== Neurospora crassa NCU10777 (GMF family protein) ==

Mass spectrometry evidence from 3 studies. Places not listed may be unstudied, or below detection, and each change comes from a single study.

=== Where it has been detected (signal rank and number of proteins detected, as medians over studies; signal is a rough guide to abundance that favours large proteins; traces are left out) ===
  cultured cells [rank 1300 of 3200 (2 studies, 930 to 1700)]
  conidia [rank 1800 of 3600 (1 study)]
  mycelium [rank 2500 of 3600 (1 study)]